## Rin2 – Ras and Rab interactor 2 in Mus musculus

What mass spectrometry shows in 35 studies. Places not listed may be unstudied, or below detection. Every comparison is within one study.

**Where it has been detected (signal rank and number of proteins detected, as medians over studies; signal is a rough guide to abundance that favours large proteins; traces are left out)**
- glomerular endothelial cells; rank 1900 of 4000 (1 study)
- glomeruli; rank 3200 of 9700 (1 study)
- liver endothelial cells; rank 2300 of 4100 (1 study)
- kidney glomerulus; rank 3400 of 8800 (1 study)
- cortical astrocytes; rank 3400 of 6500 (1 study)
- peritoneal macrophages; rank 3800 of 6800 (1 study)
- thoracic aorta; rank 4300 of 7900 (1 study)
- bone marrow-derived macrophages; rank 4100 of 7200 (2 studies, 3900 to 4200)
- microglia; rank 4600 of 8500 (2 studies, 4400 to 4700)
- CD8+ T cells; rank 4400 of 7700 (1 study)
- liver sinusoidal endothelial cells; rank 4100 of 6500 (1 study)
- glomerulus; rank 4100 of 6300 (1 study)
- N9 microglia; rank 4200 of 6300 (1 study)
- forearm bone; rank 4300 of 6400 (1 study)
- femur; rank 4300 of 6200 (1 study)
- lung; rank 4600 of 6800 (6 studies, 3500 to 6100)
- colon epithelial cells; rank 5200 of 7700 (1 study)
- Hepa 1-6 cells; rank 5400 of 7800 (1 study)

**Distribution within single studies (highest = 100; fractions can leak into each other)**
- glomerular endothelial cells 100, mesangial cells 30

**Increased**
- GATA-2 -77 enhancer mutant vs wild type, in FACS-sorted blood progenitor cells from mice: 4.4x (n=3)
- Compound 27 Elovl1 inhibitor (5 days) vs vehicle, in cytoplasmic fraction of bone marrow cells from INR leukemic mice co-cultured with bone marrow endothelial cells: 2.1x (n=3)
- LPS (6 h) vs untreated, wild type, in bone marrow-derived macrophages from mice: quantified only in WT LPS 6h (n=3)
- 50 nM rapamycin (40 h) vs DMSO in control cells, in mouse EPP2 pancreatic cancer cells with doxycycline-induced Cas9: 1.5x (n=5)
- Ctu1 knockout vs control, both with 50 nM rapamycin, in mouse EPP2 pancreatic cancer cells with doxycycline-induced Cas9: 1.7x (n=5)
- Elp3 knockout vs control, both with 50 nM rapamycin, in mouse EPP2 pancreatic cancer cells with doxycycline-induced Cas9: 1.9x (n=5)
- 50 nM rapamycin (40 h) vs DMSO in Ctu1 knockout cells, in mouse EPP2 pancreatic cancer cells with doxycycline-induced Cas9: 1.7x (n=5)
- 50 nM rapamycin (40 h) vs DMSO in Elp3 knockout cells, in mouse EPP2 pancreatic cancer cells with doxycycline-induced Cas9: 2.2x (n=5)
- ethanol vs untreated, in Bbs4 knockout cells, in mouse kidney medullary (KM) cells: quantified only in Bbs4 KO EtOH (n=3)
- 32 °C vs 37 °C, both in 350 mOsm/l medium, in quiescent primary lung fibroblasts from mice, grown to confluence in culture: 1.4x (n=2)

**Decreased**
- 6-AN/Cys@ZIF-8 (24 h) vs untreated, in mouse Hepa1-6 hepatoma cells: 2.1x (n=4)
- LPS (24 h) vs untreated, in wild type cells, in immortalized adult-derived mouse microglial (IMG) cells: 2.7x (n=3)
- LPS (24 h) vs untreated, in Kdm5b knockout cells, in immortalized adult-derived mouse microglial (IMG) cells: 2.5x (n=3)
- Pam3CSK4 (100 ng/mL, 6 h) vs untreated, in immortalized bone-marrow-derived macrophages from mice: 1.6x (n=3)
- transfected Kdo2-lipid A (1 ng/mL, 24 h) vs untreated, in immortalized bone-marrow-derived macrophages from mice: 1.6x (n=3)
- Pam3CSK4 priming then transfected Kdo2-lipid A vs untreated, in immortalized bone-marrow-derived macrophages from mice: 2.1x (n=3)
- Pam3CSK4 priming then transfected lipid IVa vs untreated, in immortalized bone-marrow-derived macrophages from mice: 1.6x (n=3)
- 4 weeks vs 1 week of age, in kidney of C57BL/6J mice: 1.9x (n=10)
- LPS vs untreated, in ROSA control knockout cells, in RAW264.7-Dox-Cas9 mouse macrophage cells with Cas9 induced by doxycycline: 1.7x (n=3)

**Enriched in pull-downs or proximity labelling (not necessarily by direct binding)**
- BIN1 isoform 1-TurboID vs cytosolic TurboID proximity labeling, in streptavidin pull-downs of TurboID-biotinylated proteins from hippocampus-cortex of adult C57BL/6J mice expressing TurboID in neurons after 5 days of biotin in drinking water: 2.2x (n=9)

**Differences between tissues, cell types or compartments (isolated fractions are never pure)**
- mesangial cells vs endothelial cells, in Mus musculus: 3.3x lower (n=5)

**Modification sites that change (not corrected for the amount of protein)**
- S495 phosphorylation (Q9D684): insulin (100 nM, 10 min) vs no insulin, in control cells, in mouse 3T3-L1 adipocytes differentiated in culture: 3.8x higher (n=6)
- S495 phosphorylation (Q9D684): insulin (100 nM, 10 min) vs no insulin, in dexamethasone-treated cells, in mouse 3T3-L1 adipocytes differentiated in culture: 2.4x higher (n=4)
- S495 phosphorylation (Q9D684): insulin (100 nM, 10 min) vs no insulin, in MPQ-treated cells, in mouse 3T3-L1 adipocytes differentiated in culture: 4.9x higher (n=4)
- S495 phosphorylation (Q9D684): insulin (100 nM, 10 min) vs no insulin, in antimycin A-treated cells, in mouse 3T3-L1 adipocytes differentiated in culture: 2.3x higher (n=4)
- S495 phosphorylation (Q9D684): TNF vs untreated, both insulin-stimulated, in mouse 3T3-L1 adipocytes differentiated in culture: 1.7x lower (n=4)
- Y799 phosphotyrosine (Q9D684): Fgfr2 lacking exon 18 vs full-length Fgfr2, in mouse NMuMG mammary epithelial cells stably expressing the indicated construct: quantified only in Fgfr2-dE18 (n=3)